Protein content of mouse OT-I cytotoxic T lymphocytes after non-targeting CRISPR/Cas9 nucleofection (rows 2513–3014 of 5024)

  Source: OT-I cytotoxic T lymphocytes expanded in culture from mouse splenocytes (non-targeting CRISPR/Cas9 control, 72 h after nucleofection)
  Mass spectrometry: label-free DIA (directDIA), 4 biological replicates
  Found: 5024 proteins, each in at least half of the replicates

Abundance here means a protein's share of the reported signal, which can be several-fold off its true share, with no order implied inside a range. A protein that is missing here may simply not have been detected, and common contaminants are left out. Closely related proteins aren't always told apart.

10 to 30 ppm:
Abcb1b (ATP-dependent translocase ABCB1); Abitram (Protein Abitram); Acbd3 (Golgi resident protein GCP60); Acot13 (Acyl-coenzyme A thioesterase 13); Acot8 (Acyl-coenzyme A thioesterase 8); Adam10 (Disintegrin and metalloproteinase domain-containing protein 10); Adgre5 (Adhesion G protein-coupled receptor E5); Adprs (ADP-ribosylhydrolase ARH3); Afg2a (ATPase family gene 2 protein homolog A); Aga (N(4)-(beta-N-acetylglucosaminyl)-L-asparaginase); Agpat3 (1-acyl-sn-glycerol-3-phosphate acyltransferase gamma); Akna (Microtubule organization protein AKNA); Aldh7a1 (Alpha-aminoadipic semialdehyde dehydrogenase); Alg8 (Dolichyl pyrophosphate Glc1Man9GlcNAc2 alpha-1,3-glucosyltransferase); Amdhd2 (N-acetylglucosamine-6-phosphate deacetylase); Anapc2 (Anaphase-promoting complex subunit 2); Anapc4 (Anaphase-promoting complex subunit 4); Ankle2 (Ankyrin repeat and LEM domain-containing protein 2); Ankrd52 (Serine/threonine-protein phosphatase 6 regulatory ankyrin repeat subunit C); Ap1s1 (AP-1 complex subunit sigma-1A); Ap3s1 (AP-3 complex subunit sigma-1); Apip (Methylthioribulose-1-phosphate dehydratase); Apobr (Apolipoprotein B receptor); Araf (Serine/threonine-protein kinase A-Raf).
Arap1 (Arf-GAP with Rho-GAP domain, ANK repeat and PH domain-containing protein 1); Arf4 (ADP-ribosylation factor 4); Arfgap1 (ADP-ribosylation factor GTPase-activating protein 1); Arhgap15 (Rho GTPase-activating protein 15); Arhgap17 (Rho GTPase-activating protein 17); Armc8 (Armadillo repeat-containing protein 8); Arpc1a (Actin-related protein 2/3 complex subunit 1A); Asl (Argininosuccinate lyase); Asrgl1 (Isoaspartyl peptidase/L-asparaginase); Atad2b (ATPase family, AAA domain-containing 2B); Atp11b (Phospholipid-transporting ATPase IF); Atp6v1f (V-type proton ATPase subunit F); Atxn3 (Ataxin-3); Auh (Methylglutaconyl-CoA hydratase, mitochondrial); Aurka (Aurora kinase A); Babam2 (BRISC and BRCA1-A complex member 2); Bag1 (BAG family molecular chaperone regulator 1); Bcap29 (B-cell receptor-associated protein 29); Bccip (BRCA2 and CDKN1A-interacting protein); Bloc1s5 (Biogenesis of lysosome-related organelles complex 1 subunit 5); Bnip1 (Vesicle transport protein SEC20); Bpnt1 (3'(2'),5'-bisphosphate nucleotidase 1); Brcc3 (Lys-63-specific deubiquitinase BRCC36); Brpf1 (Peregrin).
Bud23 (18S rRNA (guanine-N(7))-methyltransferase); Camk1d (Calcium/calmodulin-dependent protein kinase type 1D); Cbx1 (Chromobox protein homolog 1); Ccdc25 (Coiled-coil domain-containing protein 25); Ccnt1 (Cyclin-T1); Ccs (Copper chaperone for superoxide dismutase); Cd5 (T-cell surface glycoprotein CD5); Cdc123 (Translation initiation factor eIF2 assembly protein); Cdc20 (Cell division cycle protein 20 homolog); Cdc27 (Cell division cycle protein 27 homolog); Cdkn2aip (CDKN2A-interacting protein); Cenpv (Centromere protein V); Cfap20 (Cilia- and flagella-associated protein 20); Chd1 (Chromodomain-helicase-DNA-binding protein 1); Chd1l (Chromodomain-helicase-DNA-binding protein 1-like); Chek1 (Serine/threonine-protein kinase Chk1); Chmp5 (Charged multivesicular body protein 5); Chrac1 (Chromatin accessibility complex protein 1); Chtf18 (Chromosome transmission fidelity protein 18 homolog); Chuk (Inhibitor of nuclear factor kappa-B kinase subunit alpha); Ciao1 (Probable cytosolic iron-sulfur protein assembly protein CIAO1); Ckb (Creatine kinase B-type); Clp1 (Polyribonucleotide 5'-hydroxyl-kinase Clp1); Clpp (ATP-dependent Clp protease proteolytic subunit, mitochondrial).
Cltb (Clathrin light chain B); Cnot10 (CCR4-NOT transcription complex subunit 10); Commd3 (COMM domain-containing protein 3); Cpsf4 (Cleavage and polyadenylation specificity factor subunit 4); Cpsf7 (Cleavage and polyadenylation specificity factor subunit 7); Cpt2 (Carnitine O-palmitoyltransferase 2, mitochondrial); Creb1 (Cyclic AMP-responsive element-binding protein 1); Csnk1d (Casein kinase I isoform delta); Ctc1 (CST complex subunit CTC1); Ctsw (Cathepsin W); Ctu2 (Cytoplasmic tRNA 2-thiolation protein 2); Cwc15 (Spliceosome-associated protein CWC15 homolog); Cwc27 (Spliceosome-associated protein CWC27 homolog); Cwf19l1 (CWF19-like protein 1); Cyp20a1 (Cytochrome P450 20A1); Czib (CXXC motif containing zinc binding protein); Dcaf8 (DDB1- and CUL4-associated factor 8); Dck (Deoxycytidine kinase); Dctn3 (Dynactin subunit 3); Dcun1d5 (DCN1-like protein 5); Ddx31 (ATP-dependent DNA helicase DDX31); Ddx49 (Probable ATP-dependent RNA helicase DDX49); Dera (Deoxyribose-phosphate aldolase); Dhcr24 (Delta(24)-sterol reductase).
Dhps (Deoxyhypusine synthase); Dhrs7 (Dehydrogenase/reductase SDR family member 7); Dhx8 (ATP-dependent RNA helicase DHX8); Dido1 (Death-inducer obliterator 1); Dis3l2 (DIS3-like exonuclease 2); Dnmt3a (DNA (cytosine-5)-methyltransferase 3A); Dnph1 (5-hydroxymethyl-dUMP N-hydrolase); Drap1 (Dr1-associated corepressor); Dynlt1 (Dynein light chain Tctex-type 1); Ech1 (Delta(3,5)-Delta(2,4)-dienoyl-CoA isomerase, mitochondrial); Eci2 (Enoyl-CoA delta isomerase 2); Edc3 (Enhancer of mRNA-decapping protein 3); Eea1 (Early endosome antigen 1); Efr3a (Protein EFR3 homolog A); Eif1ad (Probable RNA-binding protein EIF1AD); Eif1ax (Eukaryotic translation initiation factor 1A, X-chromosomal); Eloa (Elongin-A); Elp4 (Elongator complex protein 4); Emc3 (ER membrane protein complex subunit 3); Eml3 (Echinoderm microtubule-associated protein-like 3); Ensa (Alpha-endosulfine); Eny2 (Transcription and mRNA export factor ENY2); Epb41 (Protein 4.1); Erlin2 (Erlin-2).
Esf1 (ESF1 homolog); Etfdh (Electron transfer flavoprotein-ubiquinone oxidoreductase, mitochondrial); Exoc1 (Exocyst complex component 1); Eya3 (Protein phosphatase EYA3); Ezh2 (Histone-lysine N-methyltransferase EZH2); F8a1 (40-kDa huntingtin-associated protein); Fads2 (Acyl-CoA 6-desaturase); Fam114a2 (Protein FAM114A2); Fam136a (Protein FAM136A); Fam177a1 (Protein FAM177A1); Fam50a (Protein FAM50A); Fcho1 (F-BAR domain only protein 1); Fhod1 (FH1/FH2 domain-containing protein 1); Fkbp15 (FK506-binding protein 15); Flnb (Filamin-B); Flot2 (Flotillin-2); Fnbp4 (Formin-binding protein 4); Fnta (Protein farnesyltransferase/geranylgeranyltransferase type-1 subunit alpha); Foxp1 (Forkhead box protein P1); Fryl (FRY-like transcription coactivator); Fth1 (Ferritin heavy chain); Fundc2 (FUN14 domain-containing protein 2); Fxr2 (RNA-binding protein FXR2); Gaa (Lysosomal alpha-glucosidase).
Gabarapl2 (Gamma-aminobutyric acid receptor-associated protein-like 2); Galnt1 (Polypeptide N-acetylgalactosaminyltransferase 1); Gatm (Glycine amidinotransferase, mitochondrial); Gba1 (Lysosomal acid glucosylceramidase); Gbe1 (1,4-alpha-glucan-branching enzyme); Gclm (Glutamate--cysteine ligase regulatory subunit); Gemin4 (Gem (Nuclear organelle) associated protein 4); Ghitm (Growth hormone-inducible transmembrane protein); Gimap1 (GTPase IMAP family member 1); Gins3 (DNA replication complex GINS protein PSF3); Gins4 (DNA replication complex GINS protein SLD5); Gk (Glycerol kinase); Glmn (Glomulin); Glrx5 (Glutaredoxin-related protein 5, mitochondrial); Gnl3l (Guanine nucleotide-binding protein-like 3-like protein); Gnpnat1 (Glucosamine 6-phosphate N-acetyltransferase); Golga3 (Golgin subfamily A member 3); Gpd1l (Glycerol-3-phosphate dehydrogenase 1-like protein); Gphn (Gephyrin); Gpkow (G-patch domain and KOW motifs-containing protein); Gpn1 (GPN-loop GTPase 1); Grsf1 (G-rich sequence factor 1); Gsk3a (Glycogen synthase kinase-3 alpha); Gtf2e1 (General transcription factor IIE subunit 1).
Gtf3c5 (General transcription factor 3C polypeptide 5); Gtse1 (G2 and S phase-expressed protein 1); Guk1 (Guanylate kinase); Haus5 (HAUS augmin-like complex subunit 5); Hbs1l (HBS1-like protein); Hccs (Holocytochrome c-type synthase); Hddc2 (5'-deoxynucleotidase HDDC2); Hdhd2 (Haloacid dehalogenase-like hydrolase domain-containing protein 2); Herc4 (Probable E3 ubiquitin-protein ligase HERC4); Hgs (Hepatocyte growth factor-regulated tyrosine kinase substrate); Hibch (3-hydroxyisobutyryl-CoA hydrolase, mitochondrial); Hip1 (Huntingtin-interacting protein 1); Hirip3 (HIRA-interacting protein 3); Hmgcl (Hydroxymethylglutaryl-CoA lyase, mitochondrial); Hmgn5 (High mobility group nucleosome-binding domain-containing protein 5); Hmmr (Hyaluronan mediated motility receptor); Hnrnph3 (Heterogeneous nuclear ribonucleoprotein H3); Hsd17b8 ((3R)-3-hydroxyacyl-CoA dehydrogenase); Hsdl2 (Hydroxysteroid dehydrogenase-like protein 2); Htatip2 (Protein HTATIP2); Htatsf1 (17S U2 SnRNP complex component HTATSF1); Htra2 (Serine protease HTRA2, mitochondrial); Hypk (Huntingtin-interacting protein K); Ifi30 (Gamma-interferon-inducible lysosomal thiol reductase).
Ifngr1 (Interferon gamma receptor 1); Iigp1 (Interferon-inducible GTPase 1); Ikbkb (Inhibitor of nuclear factor kappa-B kinase subunit beta); Ikzf3 (Zinc finger protein Aiolos); Il12rb1 (Interleukin-12 receptor subunit beta-1); Il2rg (Cytokine receptor common subunit gamma); Ilvbl (2-hydroxyacyl-CoA lyase 2); Inpp5b (Type II inositol 1,4,5-trisphosphate 5-phosphatase); Ints11 (Integrator complex subunit 11); Irf2bpl (Probable E3 ubiquitin-protein ligase IRF2BPL); Isca2 (Iron-sulfur cluster assembly 2 homolog, mitochondrial); Ist1 (IST1 homolog); Isy1 (Pre-mRNA-splicing factor ISY1 homolog); Itk (Tyrosine-protein kinase ITK/TSK); Itm2b (Integral membrane protein 2B); Ivd (Isovaleryl-CoA dehydrogenase, mitochondrial); Ivns1abp (Influenza virus NS1A-binding protein homolog); Jak1 (Tyrosine-protein kinase JAK1); Kat7 (Histone acetyltransferase KAT7); Kdm3b (Lysine-specific demethylase 3B); Kdm5c (Lysine-specific demethylase 5C); Kgd4 (Alpha-ketoglutarate dehydrogenase component 4); Khnyn (Protein KHNYN); Kiaa2013 (Uncharacterized protein KIAA2013).
Kif20a (Kinesin-like protein KIF20A); Kri1 (Protein KRI1 homolog); Lamp1 (Lysosome-associated membrane glycoprotein 1); Ldah (Lipid droplet-associated hydrolase); Lims1 (LIM and senescent cell antigen-like-containing domain protein 1); Lin7c (Protein lin-7 homolog C); Lmf2 (Lipase maturation factor 2); Lnpk (Endoplasmic reticulum junction formation protein lunapark); Lpcat3 (Lysophospholipid acyltransferase 5); Lpcat4 (Lysophospholipid acyltransferase LPCAT4); Lrch3 (DISP complex protein LRCH3); LRWD1 (Leucine-rich repeat and WD repeat-containing protein 1); Lsg1 (Large subunit GTPase 1 homolog); Ltv1 (Protein LTV1 homolog); Mad1l1 (Mitotic spindle assembly checkpoint protein MAD1); Madd (MAP kinase-activating death domain protein); Map2k3 (Dual specificity mitogen-activated protein kinase kinase 3); Map7d1 (MAP7 domain-containing protein 1); Mavs (Mitochondrial antiviral-signaling protein); Mdp1 (Magnesium-dependent phosphatase 1); Med1 (Mediator of RNA polymerase II transcription subunit 1); Mepce (7SK snRNA methylphosphate capping enzyme); Mia3 (Transport and Golgi organization protein 1 homolog); Mix23 (Protein MIX23).
Mlh1 (DNA mismatch repair protein Mlh1); Mmut (Methylmalonyl-CoA mutase, mitochondrial); Mob3a (MOB kinase activator 3A); Mob4 (MOB-like protein phocein); Morc3 (MORC family CW-type zinc finger protein 3); Morf4l1 (Mortality factor 4-like protein 1); Morf4l2 (Mortality factor 4-like protein 2); Mrpl1 (Large ribosomal subunit protein uL1m); Mrpl16 (Large ribosomal subunit protein uL16m); Mrpl19 (Large ribosomal subunit protein bL19m); Mrpl23 (Large ribosomal subunit protein uL23m); Mrpl38 (Large ribosomal subunit protein mL38); Mrpl40 (Large ribosomal subunit protein mL40); Mrpl49 (Large ribosomal subunit protein mL49); Mrpl50 (Large ribosomal subunit protein mL50); Mrpl53 (Large ribosomal subunit protein mL53); Mrpl58 (Large ribosomal subunit protein mL62); Mrpl9 (Large ribosomal subunit protein bL9m); Mrps15 (Small ribosomal subunit protein uS15m); Mrps18b (Small ribosomal subunit protein mS40); Mrps2 (Small ribosomal subunit protein uS2m); Mrps26 (Small ribosomal subunit protein mS26); Mrps31 (Small ribosomal subunit protein mS31); Mrps34 (Small ribosomal subunit protein mS34).
Mrps5 (Small ribosomal subunit protein uS5m); Mrps6 (Small ribosomal subunit protein bS6m); Mt1 (Metallothionein-1); Mtmr9 (Myotubularin-related protein 9); Mtor (Serine/threonine-protein kinase mTOR); Mtx1 (Metaxin-1); Mycbp2 (E3 ubiquitin-protein ligase MYCBP2); Napg (Gamma-soluble NSF attachment protein); Napsa (Napsin-A); Naxd (ATP-dependent (S)-NAD(P)H-hydrate dehydratase); Nbas (Neuroblastoma-amplified sequence); Ncbp2 (Nuclear cap-binding protein subunit 2); Nceh1 (Neutral cholesterol ester hydrolase 1); Ncor1 (Nuclear receptor corepressor 1); Ndrg3 (Protein NDRG3); Ndufa11 (NADH dehydrogenase [ubiquinone] 1 alpha subcomplex subunit 11); Ndufa12 (NADH dehydrogenase [ubiquinone] 1 alpha subcomplex subunit 12); Ndufa2 (NADH dehydrogenase [ubiquinone] 1 alpha subcomplex subunit 2); Ndufa5 (NADH dehydrogenase [ubiquinone] 1 alpha subcomplex subunit 5); Ndufa7 (NADH dehydrogenase [ubiquinone] 1 alpha subcomplex subunit 7); Ndufb11 (NADH dehydrogenase [ubiquinone] 1 beta subcomplex subunit 11, mitochondrial); Ndufb3 (NADH dehydrogenase [ubiquinone] 1 beta subcomplex subunit 3); Ndufb5 (NADH dehydrogenase [ubiquinone] 1 beta subcomplex subunit 5, mitochondrial); Ndufb6 (NADH dehydrogenase [ubiquinone] 1 beta subcomplex subunit 6).
Ndufs7 (NADH dehydrogenase [ubiquinone] iron-sulfur protein 7, mitochondrial); Nedd1 (Protein NEDD1); Nek9 (Serine/threonine-protein kinase Nek9); Nelfa (Negative elongation factor A); Nelfcd (Negative elongation factor D); Nfatc1 (Nuclear factor of activated T-cells, cytoplasmic 1); Nfs1 (Cysteine desulfurase); Nhlrc2 (NHL repeat-containing protein 2); Nipbl (Nipped-B-like protein); Nipsnap1 (Protein NipSnap homolog 1); Nit2 (Omega-amidase NIT2); Nom1 (Nucleolar MIF4G domain-containing protein 1); Nop10 (H/ACA ribonucleoprotein complex subunit 3); Nop53 (Ribosome biogenesis protein NOP53); Nr3c1 (Glucocorticoid receptor); Nrbp1 (Nuclear receptor-binding protein); Nrf1 (Nuclear respiratory factor 1); Nrm (Nurim); Nsd3 (Histone-lysine N-methyltransferase NSD3); Nt5dc1 (5'-nucleotidase domain-containing protein 1); Ntan1 (Protein N-terminal asparagine amidohydrolase); Ntmt1 (N-terminal Xaa-Pro-Lys N-methyltransferase 1); Orc1 (Origin recognition complex subunit 1); Orc4 (Origin recognition complex subunit 4).
Osbpl3 (Oxysterol-binding protein-related protein 3); Otud6b (Deubiquitinase OTUD6B); Pals2 (Protein PALS2); Pam16 (Mitochondrial import inner membrane translocase subunit TIM16); Pcid2 (PCI domain-containing protein 2); Pclaf (PCNA-associated factor); Pcnt (Pericentrin); Pdhx (Pyruvate dehydrogenase protein X component, mitochondrial); Pdk1 ([Pyruvate dehydrogenase (acetyl-transferring)] kinase isozyme 1, mitochondrial); Pex14 (Peroxisomal membrane protein PEX14); Pfdn5 (Prefoldin subunit 5); Pgm3 (Phosphoacetylglucosamine mutase); Pigk (GPI-anchor transamidase); Pih1d1 (PIH1 domain-containing protein 1); Pik3cg (Phosphatidylinositol 4,5-bisphosphate 3-kinase catalytic subunit gamma isoform); Pin4 (Peptidyl-prolyl cis-trans isomerase NIMA-interacting 4); Plekho2 (Pleckstrin homology domain-containing family O member 2); Plod3 (Multifunctional procollagen lysine hydroxylase and glycosyltransferase LH3); Plscr1 (Phospholipid scramblase 1); Ppa2 (Inorganic pyrophosphatase 2, mitochondrial); Ppil3 (Peptidyl-prolyl cis-trans isomerase-like 3); Ppm1a (Protein phosphatase 1A); Ppm1f (Protein phosphatase 1F); Ppp1r2 (Protein phosphatase inhibitor 2).
Ppp2r5a (Serine/threonine-protein phosphatase 2A 56 kDa regulatory subunit alpha isoform); Ppt1 (Palmitoyl-protein thioesterase 1); Prc1 (Protein regulator of cytokinesis 1); Prkar2a (cAMP-dependent protein kinase type II-alpha regulatory subunit); Prkch (Protein kinase C eta type); Prkd2 (Serine/threonine-protein kinase D2); Prmt3 (Protein arginine N-methyltransferase 3); Psmg3 (Proteasome assembly chaperone 3); Ptrh2 (Peptidyl-tRNA hydrolase 2, mitochondrial); Pum1 (Pumilio homolog 1); Pum2 (Pumilio homolog 2); Pxn (Paxillin); Q80X32 (UPF0461 protein C5orf24 homolog); Qki (KH domain-containing RNA-binding protein QKI); Rab11fip1 (Rab11 family-interacting protein 1); Rab3gap1 (Rab3 GTPase-activating protein catalytic subunit); Rab8b (Ras-related protein Rab-8B); Rabep2 (Rab GTPase-binding effector protein 2); Rala (Ras-related protein Ral-A); Ranbp9 (Ran-binding protein 9); Rasa1 (RAS p21 protein activator 1); Rassf2 (Ras association domain-containing protein 2); Rassf5 (Ras association domain-containing protein 5); Rbbp6 (E3 ubiquitin-protein ligase RBBP6).
Rbck1 (RanBP-type and C3HC4-type zinc finger-containing protein 1); Rbm22 (Pre-mRNA-splicing factor RBM22); Rbm38 (RNA-binding protein 38); Rbm4 (RNA-binding protein 4); Rbm5 (RNA-binding protein 5); Rbm6 (RNA-binding motif protein 6); Rbx1 (E3 ubiquitin-protein ligase RBX1); Rcn1 (Reticulocalbin-1); Rcn2 (Reticulocalbin-2); Reep5 (Receptor expression-enhancing protein 5); Reps1 (RalBP1-associated Eps domain-containing protein 1); Rgs14 (Regulator of G-protein signaling 14); Riok1 (Serine/threonine-protein kinase RIO1); Riok3 (Serine/threonine-protein kinase RIO3); Riox1 (Ribosomal oxygenase 1); Rmdn3 (Regulator of microtubule dynamics protein 3); Rnf114 (E3 ubiquitin-protein ligase RNF114); Rpf1 (Ribosome production factor 1); Rprd2 (Regulation of nuclear pre-mRNA domain-containing protein 2); Rps19bp1 (Active regulator of SIRT1); Rraga (Ras-related GTP-binding protein A); Rragc (Ras-related GTP-binding protein C); Rrp15 (RRP15-like protein); Rrp8 (Ribosomal RNA-processing protein 8).
Rwdd1 (RWD domain-containing protein 1); Rwdd4 (RWD domain-containing protein 4); Samsn1 (SAM domain-containing protein SAMSN-1); Sar1a (Small COPII coat GTPase SAR1A); Sbf1 (Myotubularin-related protein 5); Scaf11 (SR-related CTD-associated factor 11); Scfd2 (Sec1 family domain-containing protein 2); Scin (Scinderin); Scly (Selenocysteine lyase); Scyl1 (N-terminal kinase-like protein); Scyl3 (Protein-associating with the carboxyl-terminal domain of ezrin); Sdhc (Succinate dehydrogenase cytochrome b560 subunit, mitochondrial); Sec24a (Protein transport protein Sec24A); Sec24d (Sec24-related gene family, member D (S. cerevisiae)); Selenof (Selenoprotein F); Senp3 (Sentrin-specific protease 3); Sf3b5 (Splicing factor 3B subunit 5); Sfxn3 (Sideroflexin-3); Sgpl1 (Sphingosine-1-phosphate lyase 1); Sh2d1a (SH2 domain-containing protein 1A); Sh2d2a (SH2 domain-containing protein 2A); Sh3gl1 (Endophilin-A2); Sigirr (Single Ig IL-1-related receptor); Sil1 (Nucleotide exchange factor SIL1).
Slc38a1 (Sodium-coupled neutral amino acid symporter 1); Slc7a6 (Y+L amino acid transporter 2); Smap (Small acidic protein); Smc5 (Structural maintenance of chromosomes protein 5); Smc6 (Structural maintenance of chromosomes protein 6); Smyd3 (Histone-lysine N-methyltransferase SMYD3); Smyd5 (Protein-lysine N-trimethyltransferase SMYD5); Snap23 (Synaptosomal-associated protein 23); Snf8 (Vacuolar-sorting protein SNF8); Snx17 (Sorting nexin-17); Snx27 (Sorting nexin-27); Spc25 (Kinetochore protein Spc25); Sptlc1 (Serine palmitoyltransferase 1); Sqle (Squalene monooxygenase); Srbd1 (S1 RNA-binding domain-containing protein 1); Srek1 (Splicing regulatory glutamine/lysine-rich protein 1); Srp19 (Signal recognition particle 19 kDa protein); Srp9 (Signal recognition particle 9 kDa protein); Srpk2 (SRSF protein kinase 2); Ssbp1 (Single-stranded DNA-binding protein, mitochondrial); Stat2 (Signal transducer and activator of transcription 2); Stk38 (Serine/threonine-protein kinase 38); Strn4 (Striatin-4); Sugp1 (SURP and G-patch domain-containing protein 1).
Sumo2 (Small ubiquitin-related modifier 2); Supv3l1 (ATP-dependent RNA helicase SUPV3L1, mitochondrial); Suv39h1 (Histone-lysine N-methyltransferase SUV39H1); Syf2 (Pre-mRNA-splicing factor SYF2); Tank (TRAF family member-associated NF-kappa-B activator); Taok3 (Serine/threonine-protein kinase TAO3); Tbcc (Tubulin-specific chaperone C); Tbl1x (F-box-like/WD repeat-containing protein TBL1X); Tcirg1 (V-type proton ATPase subunit a); Tent4b (Terminal nucleotidyltransferase 4B); Tfdp1 (Transcription factor Dp-1); Timm23 (Mitochondrial import inner membrane translocase subunit Tim23); Tmco1 (Calcium load-activated calcium channel); Tmem109 (Voltage-gated monoatomic cation channel TMEM109); Tmem160 (Transmembrane protein 160); Tmem209 (Transmembrane protein 209); Tmem30a (Cell cycle control protein 50A); Tnik (Traf2 and NCK-interacting protein kinase); Tnpo2 (Transportin-2); Tomm22 (Mitochondrial import receptor subunit TOM22 homolog); Topbp1 (DNA topoisomerase 2-binding protein 1); Tp53bp1 (TP53-binding protein 1); Traf3ip3 (TRAF3-interacting JNK-activating modulator); Tram1 (Translocating chain-associated membrane protein 1).
Trappc12 (Trafficking protein particle complex subunit 12); Trappc4 (Trafficking protein particle complex subunit 4); Trip11 (Thyroid hormone receptor interactor 11); Trir (Telomerase RNA component interacting RNase); Trmt1 (tRNA (guanine(26)-N(2))-dimethyltransferase); Trmt1l (tRNA (guanine(27)-N(2))-dimethyltransferase); Trmt5 (tRNA (guanine(37)-N(1))-methyltransferase); Trmt6 (tRNA (adenine(58)-N(1))-methyltransferase non-catalytic subunit TRM6); Tsc22d4 (TSC22 domain family protein 4); Tsr2 (Pre-rRNA-processing protein TSR2 homolog); Ttc27 (Tetratricopeptide repeat protein 27); Ttc39b (Tetratricopeptide repeat protein 39B); Ttc5 (Tetratricopeptide repeat protein 5); Ttf2 (Transcription termination factor 2); Tubgcp2 (Gamma-tubulin complex component 2); Txn2 (Thioredoxin, mitochondrial); Txndc12 (Thioredoxin domain-containing protein 12); Ube2q1 (Ubiquitin-conjugating enzyme E2 Q1); Ube4a (Ubiquitin conjugation factor E4 A); Ubr2 (E3 ubiquitin-protein ligase UBR2); Ubr7 (Putative E3 ubiquitin-protein ligase UBR7); Ubxn7 (UBX domain-containing protein 7); Use1 (Vesicle transport protein USE1); Usp3 (Ubiquitin carboxyl-terminal hydrolase 3).
Usp8 (Ubiquitin carboxyl-terminal hydrolase 8); Vac14 (Protein VAC14 homolog); Vamp8 (Vesicle-associated membrane protein 8); Vat1 (Synaptic vesicle membrane protein VAT-1 homolog); Virma (Protein virilizer homolog); Vps28 (Vacuolar protein sorting-associated protein 28 homolog); Vrk2 (Serine/threonine-protein kinase VRK2); Vti1b (Vesicle transport through interaction with t-SNAREs homolog 1B); Wdr26 (WD repeat-containing protein 26); Wdr44 (WD repeat-containing protein 44); Wdr76 (WD repeat-containing protein 76); Wiz (Protein Wiz); Xrcc1 (DNA repair protein XRCC1); Yars2 (Tyrosine--tRNA ligase, mitochondrial); Ylpm1 (YLP motif-containing protein 1); Ythdf1 (YTH domain-containing family protein 1); Yy1 (Transcriptional repressor protein YY1); Zbp1 (Z-DNA-binding protein 1); Zbtb8os (Protein archease); Zc3hc1 (Zinc finger C3HC-type protein 1); Znf622 (Cytoplasmic 60S subunit biogenesis factor ZNF622); Znf706 (Zinc finger protein 706).